# A0A0D9RQM4 UBIQUITIN_CONJUGAT_2 domain-containing protein in Chlorocebus sabaeus

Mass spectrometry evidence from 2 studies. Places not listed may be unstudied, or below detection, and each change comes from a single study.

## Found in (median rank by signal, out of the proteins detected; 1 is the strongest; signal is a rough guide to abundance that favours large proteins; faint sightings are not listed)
- COS-7 cells; rank 1000 of 7900 (1 study)
- Vero E6 cells (Chlorocebus sabaeus with Severe acute respiratory syndrome coronavirus 2); rank 3200 of 6100 (1 study)
- Vero E6 cells; rank 3800 of 6100 (1 study)